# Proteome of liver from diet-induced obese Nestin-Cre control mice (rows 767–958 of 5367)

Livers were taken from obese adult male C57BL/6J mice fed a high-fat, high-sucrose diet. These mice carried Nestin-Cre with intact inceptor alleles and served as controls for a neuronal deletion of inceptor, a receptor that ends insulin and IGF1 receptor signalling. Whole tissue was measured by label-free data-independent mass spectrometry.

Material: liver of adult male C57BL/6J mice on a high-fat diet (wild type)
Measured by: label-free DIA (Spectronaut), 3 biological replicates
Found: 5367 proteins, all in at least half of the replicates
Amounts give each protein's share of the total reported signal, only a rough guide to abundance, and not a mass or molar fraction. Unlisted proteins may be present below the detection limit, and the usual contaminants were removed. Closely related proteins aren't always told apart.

767. Lamp2 – Lysosome-associated membrane glycoprotein 2 [P17047] | 0.015%
768. Aldh5a1 – Succinate-semialdehyde dehydrogenase, mitochondrial [Q8BWF0] | 0.015%
769. Cyc1 – Cytochrome c1, heme protein, mitochondrial [Q9D0M3] | 0.015%
770. Crot – Peroxisomal carnitine O-octanoyltransferase [Q9DC50] | 0.015%
771. Prkcsh – Glucosidase 2 subunit beta [O08795] | 0.015%
772. Rap1a – Ras-related protein Rap-1A [P62835] | 0.015%
773. Atox1 – Copper transport protein ATOX1 [O08997] | 0.015%
774. Hsd3b7 – 3 beta-hydroxysteroid dehydrogenase type 7 [Q9EQC1] | 0.015%
775. Slc4a1 – Band 3 anion transport protein [P04919] | 0.015%
776. Iah1 – Isoamyl acetate-hydrolyzing esterase 1 homolog [Q9DB29] | 0.015%
777. Entpd5 – Ectonucleoside triphosphate diphosphohydrolase 5 [Q9WUZ9] | 0.015%
778. Gusb – Beta-glucuronidase [P12265] | 0.015%
779. Lrrc59 – Leucine-rich repeat-containing protein 59 [Q922Q8] | 0.015%
780. Cd36 – Platelet glycoprotein 4 [Q08857] | 0.015%
781. RtcA – RNA 3'-terminal phosphate cyclase [Q9D7H3] | 0.015%
782. Gpam – Glycerol-3-phosphate acyltransferase 1, mitochondrial [Q61586] | 0.015%
783. Yipf5 – Protein YIPF5 [Q9EQQ2] | 0.015%
784. Calu – Calumenin [O35887] | 0.015%
785. Slc2a2 – Solute carrier family 2, facilitated glucose transporter member 2 [P14246] | 0.015%
786. Slc25a20 – Mitochondrial carnitine/acylcarnitine carrier protein [Q9Z2Z6] | 0.015%
787. Col1a2 – Collagen alpha-2(I) chain [Q01149] | 0.015%
788. Serpina1d – Alpha-1-antitrypsin 1-4 [Q00897] | 0.015%
789. Cyp2e1 – Cytochrome P450 2E1 [Q05421] | 0.015%
790. Ccdc141 – Coiled-coil domain-containing protein 141 [E9Q8Q6] | 0.015%
791. Psmd11 – 26S proteasome non-ATPase regulatory subunit 11 [Q8BG32] | 0.015%
792. Aadac – Arylacetamide deacetylase [Q99PG0] | 0.015%
793. Lman2 – Vesicular integral-membrane protein VIP36 [Q9DBH5] | 0.015%
794. Psma3 – Proteasome subunit alpha type-3 [O70435] | 0.015%
795. Pcbp2 – Poly(rC)-binding protein 2 [Q61990] | 0.015%
796. Eif3a – Eukaryotic translation initiation factor 3 subunit A [P23116] | 0.015%
797. Scly – Selenocysteine lyase [Q9JLI6] | 0.015%
798. Nploc4 – Nuclear protein localization protein 4 homolog [P60670] | 0.015%
799. Lclat1 – Lysocardiolipin acyltransferase 1 [Q3UN02] | 0.015%
800. Chchd3 – Isoform of Q9CRB9, MICOS complex subunit Mic19 [D3Z0L4] | 0.015%
801. Fdx1 – Adrenodoxin, mitochondrial [P46656] | 0.014%
802. Cyp4f13 – Cytochrome P450 CYP4F13 [Q99N19] | 0.014%
803. Mvp – Major vault protein [Q9EQK5] | 0.014%
804. Iyd – Iodotyrosine deiodinase 1 [Q9DCX8] | 0.014%
805. Fbl – rRNA 2'-O-methyltransferase fibrillarin [P35550] | 0.014%
806. Asgr2 – Asialoglycoprotein receptor 2 [P24721] | 0.014%
807. Timm9 – Mitochondrial import inner membrane translocase subunit Tim9 [Q9WV98] | 0.014%
808. Gfpt1 – Glutamine--fructose-6-phosphate aminotransferase [isomerizing] 1 [P47856] | 0.014%
809. Pck2 – Phosphoenolpyruvate carboxykinase [GTP], mitochondrial [Q8BH04] | 0.014%
810. Sfxn1 – Sideroflexin-1 [Q99JR1] | 0.014%
811. Ppp2r1a – Serine/threonine-protein phosphatase 2A 65 kDa regulatory subunit A alpha isoform [Q76MZ3] | 0.014%
812. Rmdn3 – Regulator of microtubule dynamics protein 3 [Q3UJU9] | 0.014%
813. Opa1 – Dynamin-like GTPase OPA1, mitochondrial [P58281] | 0.014%
814. Hibadh – 3-hydroxyisobutyrate dehydrogenase, mitochondrial [Q99L13] | 0.014%
815. Atp1a2 – Sodium/potassium-transporting ATPase subunit alpha-2 [Q6PIE5] | 0.014%
816. Nampt – Nicotinamide phosphoribosyltransferase [Q99KQ4] | 0.014%
817. Gba1 – Lysosomal acid glucosylceramidase [P17439] | 0.014%
818. As3mt – Arsenite methyltransferase [Q91WU5] | 0.014%
819. Hp – Haptoglobin [Q61646] | 0.014%
820. Rab11b – Ras-related protein Rab-11B [P46638] | 0.014%
821. Gpd2 – Glycerol-3-phosphate dehydrogenase, mitochondrial [Q64521] | 0.014%
822. Pacsin3 – Protein kinase C and casein kinase II substrate protein 3 [Q99JB8] | 0.014%
823. Cadps2 – Calcium-dependent secretion activator 2 [Q8BYR5] | 0.014%
824. Copb2 – Coatomer subunit beta' [O55029] | 0.014%
825. Mpv17 – Mitochondrial inner membrane protein Mpv17 [P19258] | 0.014%
826. Kgd4 – Alpha-ketoglutarate dehydrogenase component 4 [Q9CQX8] | 0.014%
827. Aspg – 60 kDa lysophospholipase [A0JNU3] | 0.014%
828. Tmem135 – Transmembrane protein 135 [Q9CYV5] | 0.014%
829. Ncl – Nucleolin [P09405] | 0.014%
830. Dnm3 – Dynamin-3 [Q8BZ98] | 0.014%
831. Synj2bp – Synaptojanin-2-binding protein [Q9D6K5] | 0.014%
832. Timm8a1 – Mitochondrial import inner membrane translocase subunit Tim8 A [Q9WVA2] | 0.014%
833. Hnrnpa1 – Heterogeneous nuclear ribonucleoprotein A1 [P49312] | 0.014%
834. Coq8a – Atypical kinase COQ8A, mitochondrial [Q60936] | 0.014%
835. Hmox2 – Heme oxygenase 2 [O70252] | 0.014%
836. Ighm – Immunoglobulin heavy constant mu [P01872] | 0.014%
837. Coro1b – Coronin-1B [Q9WUM3] | 0.014%
838. Mcee – Methylmalonyl-CoA epimerase, mitochondrial [Q9D1I5] | 0.013%
839. Ecpas – Proteasome adapter and scaffold protein ECM29 [Q6PDI5] | 0.013%
840. Mpdu1 – Mannose-P-dolichol utilization defect 1 protein [Q9R0Q9] | 0.013%
841. Dync1h1 – Cytoplasmic dynein 1 heavy chain 1 [Q9JHU4] | 0.013%
842. Slc27a5 – Long-chain fatty acid transport protein 5 [Q4LDG0] | 0.013%
843. Ndufb8 – NADH dehydrogenase [ubiquinone] 1 beta subcomplex subunit 8, mitochondrial [Q9D6J5] | 0.013%
844. Eif3f – Eukaryotic translation initiation factor 3 subunit F [Q9DCH4] | 0.013%
845. Cse1l – Exportin-2 [Q9ERK4] | 0.013%
846. Eprs1 – Bifunctional glutamate/proline--tRNA ligase [Q8CGC7] | 0.013%
847. Bola2 – BolA-like protein 2 [Q8BGS2] | 0.013%
848. Psmd4 – 26S proteasome non-ATPase regulatory subunit 4 [O35226] | 0.013%
849. S100a8 – Protein S100-A8 [P27005] | 0.013%
850. Pcyox1 – Prenylcysteine oxidase 1 [Q9CQF9] | 0.013%
851. Impa1 – Inositol monophosphatase 1 [O55023] | 0.013%
852. Vdac3 – Non-selective voltage-gated ion channel VDAC3 [Q60931] | 0.013%
853. Hnrnph1 – Heterogeneous nuclear ribonucleoprotein H [O35737] | 0.013%
854. Capns1 – Calpain small subunit 1 [O88456] | 0.013%
855. Farsa – Phenylalanine--tRNA ligase alpha subunit [Q8C0C7] | 0.013%
856. Nomo1 – BOS complex subunit NOMO1 [Q6GQT9] | 0.013%
857. Snx5 – Sorting nexin-5 [Q9D8U8] | 0.013%
858. Acy1 – Isoform of Q99JW2, N-acyl-L-amino-acid amidohydrolase [A0A0R4J050] | 0.013%
859. Mrpl37 – Large ribosomal subunit protein mL37 [Q921S7] | 0.013%
860. Hdhd5 – Haloacid dehalogenase-like hydrolase domain-containing 5 [Q91WM2] | 0.013%
861. Actr3 – Actin-related protein 3 [Q99JY9] | 0.013%
862. Vim – Vimentin [P20152] | 0.013%
863. Rab14 – Ras-related protein Rab-14 [Q91V41] | 0.013%
864. Dhdh – Trans-1,2-dihydrobenzene-1,2-diol dehydrogenase [Q9DBB8] | 0.013%
865. Ppcs – Phosphopantothenate--cysteine ligase [Q8VDG5] | 0.013%
866. Mettl7a1 – Isoform of Q8C6B0, Methyltransf_11 domain-containing protein [Q8C6B0] | 0.013%
867. H2-D1 – H-2 class I histocompatibility antigen, D-B alpha chain [P01899] | 0.013%
868. Aimp2 – Aminoacyl tRNA synthase complex-interacting multifunctional protein 2 [Q8R010] | 0.013%
869. Ugt2b36 – UDP-glucuronosyltransferase [Q3UEP4] | 0.013%
870. Glod4 – Glyoxalase domain-containing protein 4 [Q9CPV4] | 0.013%
871. Fgg – Fibrinogen gamma chain [Q8VCM7] | 0.013%
872. Ddb1 – DNA damage-binding protein 1 [Q3U1J4] | 0.013%
873. Pmm1 – Phosphomannomutase 1 [O35621] | 0.013%
874. Actr2 – Actin-related protein 2 [P61161] | 0.013%
875. Nadk2 – NAD kinase 2, mitochondrial [Q8C5H8] | 0.013%
876. Rps14 – Small ribosomal subunit protein uS11 [P62264] | 0.013%
877. Hsd17b2 – Estradiol 17-beta-dehydrogenase 2 [P51658] | 0.012%
878. Gm4951 – IRG-type G domain-containing protein [Q3UED7] | 0.012%
879. Pafah1b2 – Platelet-activating factor acetylhydrolase IB subunit alpha2 [Q61206] | 0.012%
880. Dhx9 – ATP-dependent RNA helicase A [O70133] | 0.012%
881. Ctnnd1 – Catenin delta-1 [P30999] | 0.012%
882. Wars1 – Tryptophan--tRNA ligase, cytoplasmic [P32921] | 0.012%
883. Rnh1 – Ribonuclease inhibitor [Q91VI7] | 0.012%
884. Ppp5c – Serine/threonine-protein phosphatase 5 [Q60676] | 0.012%
885. Bola1 – BolA-like protein 1 [Q9D8S9] | 0.012%
886. Serpina3k – Isoform of P07759, Serine protease inhibitor A3K [A0A0R4J0I1] | 0.012%
887. Ube2l3 – Ubiquitin-conjugating enzyme E2 L3 [P68037] | 0.012%
888. Hars1 – Histidine--tRNA ligase, cytoplasmic [Q61035] | 0.012%
889. Asah1 – Acid ceramidase [Q9WV54] | 0.012%
890. Col1a1 – Collagen alpha-1(I) chain [P11087] | 0.012%
891. Cct8 – T-complex protein 1 subunit theta [P42932] | 0.012%
892. Pex16 – Peroxisomal membrane protein PEX16 [Q91XC9] | 0.012%
893. Aox1 – Aldehyde oxidase 1 [O54754] | 0.012%
894. Acsm1 – Acyl-coenzyme A synthetase ACSM1, mitochondrial [Q91VA0] | 0.012%
895. Txndc12 – Thioredoxin domain-containing protein 12 [Q9CQU0] | 0.012%
896. Kynu – Kynureninase [Q9CXF0] | 0.012%
897. Rtn3 – Reticulon-3 [Q9ES97] | 0.012%
898. Psmc3 – 26S proteasome regulatory subunit 6A [O88685] | 0.012%
899. Ppif – Peptidyl-prolyl cis-trans isomerase F, mitochondrial [Q99KR7] | 0.012%
900. Psme1 – Proteasome activator complex subunit 1 [P97371] | 0.012%
901. Tollip – Toll-interacting protein [Q9QZ06] | 0.012%
902. Adhfe1 – Hydroxyacid-oxoacid transhydrogenase, mitochondrial [Q8R0N6] | 0.012%
903. Isoc1 – Isochorismatase domain-containing protein 1 [Q91V64] | 0.012%
904. Manf – Mesencephalic astrocyte-derived neurotrophic factor [Q9CXI5] | 0.012%
905. H2az1/H2az2 – Histone H2A.Z [P0C0S6] | 0.012%
906. Myh10 – Isoform of Q61879, Myosin-10 [Q5SV64] | 0.012%
907. Mug2 – Murinoglobulin-2 [P28666] | 0.012%
908. Acadsb – Short/branched chain specific acyl-CoA dehydrogenase, mitochondrial [Q9DBL1] | 0.012%
909. Eif4g2 – Eukaryotic translation initiation factor 4 gamma 2 [Q62448] | 0.012%
910. Tagln2 – Transgelin-2 [Q9WVA4] | 0.012%
911. Tmem11 – Transmembrane protein 11, mitochondrial [Q8BK08] | 0.012%
912. Clpx – ATP-dependent clpX-like chaperone, mitochondrial [Q9JHS4] | 0.012%
913. Plin3 – Perilipin-3 [Q9DBG5] | 0.012%
914. Ociad2 – OCIA domain-containing protein 2 [Q9D8W7] | 0.012%
915. Ptpa – Serine/threonine-protein phosphatase 2A activator [P58389] | 0.012%
916. Pdhb – Pyruvate dehydrogenase E1 component subunit beta, mitochondrial [Q9D051] | 0.012%
917. Nat8f2 – N-acetyltransferase family 8 member 2 [Q8CHQ9] | 0.012%
918. Hdlbp – Vigilin [Q8VDJ3] | 0.012%
919. Hsd17b12 – Very-long-chain 3-oxoacyl-CoA reductase [O70503] | 0.012%
920. Acsl6 – Isoform of Q91WC3, Long chain acyl-CoA synthetase 6 isoform 3 [Q5ICG5] | 0.012%
921. Rab21 – Ras-related protein Rab-21 [P35282] | 0.012%
922. Mecr – Enoyl-[acyl-carrier-protein] reductase, mitochondrial [Q9DCS3] | 0.012%
923. Arl6ip1 – ADP-ribosylation factor-like protein 6-interacting protein 1 [Q9JKW0] | 0.011%
924. Psmd5 – 26S proteasome non-ATPase regulatory subunit 5 [Q8BJY1] | 0.011%
925. Rps2 – Small ribosomal subunit protein uS5 [P25444] | 0.011%
926. Farsb – Phenylalanine--tRNA ligase beta subunit [Q9WUA2] | 0.011%
927. Psmc5 – 26S proteasome regulatory subunit 8 [P62196] | 0.011%
928. Slco1b2 – Solute carrier organic anion transporter family member 1B2 [Q9JJL3] | 0.011%
929. Thrap3 – Thyroid hormone receptor-associated protein 3 [Q569Z6] | 0.011%
930. Arhgdib – Rho GDP-dissociation inhibitor 2 [Q61599] | 0.011%
931. Psma6 – Proteasome subunit alpha type-6 [Q9QUM9] | 0.011%
932. Atp6v0d1 – V-type proton ATPase subunit d 1 [P51863] | 0.011%
933. Chat – Choline O-acetyltransferase [Q03059] | 0.011%
934. Selenoo – Protein adenylyltransferase SelO, mitochondrial [Q9DBC0] | 0.011%
935. Lypla2 – Acyl-protein thioesterase 2 [Q9WTL7] | 0.011%
936. Hmgn2 – Non-histone chromosomal protein HMG-17 [P09602] | 0.011%
937. Ipo7 – Importin-7 [Q9EPL8] | 0.011%
938. Septin2 – Septin-2 [P42208] | 0.011%
939. Tmod3 – Tropomodulin-3 [Q9JHJ0] | 0.011%
940. Fabp5 – Fatty acid-binding protein 5 [Q05816] | 0.011%
941. Urad – 2-oxo-4-hydroxy-4-carboxy-5-ureidoimidazoline decarboxylase [Q283N4] | 0.011%
942. Ndufs4 – NADH dehydrogenase [ubiquinone] iron-sulfur protein 4, mitochondrial [Q9CXZ1] | 0.011%
943. Acad8 – Isobutyryl-CoA dehydrogenase, mitochondrial [Q9D7B6] | 0.011%
944. Ociad1 – OCIA domain-containing protein 1 [Q9CRD0] | 0.011%
945. B2m – Beta-2-microglobulin [P01887] | 0.011%
946. Acox2 – Peroxisomal acyl-coenzyme A oxidase 2 [Q9QXD1] | 0.011%
947. Gorasp2 – Golgi reassembly-stacking protein 2 [Q99JX3] | 0.011%
948. Abhd6 – Monoacylglycerol lipase ABHD6 [Q8R2Y0] | 0.011%
949. Eefsec – Selenocysteine-specific elongation factor [Q9JHW4] | 0.011%
950. Arpc2 – Actin-related protein 2/3 complex subunit 2 [Q9CVB6] | 0.011%
951. Eif4g1 – Isoform of Q6NZJ6, Eukaryotic translation initiation factor 4 gamma 1 [E9PVC5] | 0.011%
952. Echdc2 – Enoyl-CoA hydratase domain-containing protein 2, mitochondrial [Q3TLP5] | 0.011%
953. G3bp2 – Ras GTPase-activating protein-binding protein 2 [P97379] | 0.011%
954. Mat2a – S-adenosylmethionine synthase isoform type-2 [Q3THS6] | 0.011%
955. Hacd2 – Very-long-chain (3R)-3-hydroxyacyl-CoA dehydratase 2 [Q9D3B1] | 0.011%
956. Dmac2 – Isoform of Q9D7K5, Distal membrane-arm assembly complex protein 2 [A0A0U1RNX2] | 0.011%
957. Arg1 – Arginase-1 [Q61176] | 0.011%
958. Get3 – ATPase GET3 [O54984] | 0.011%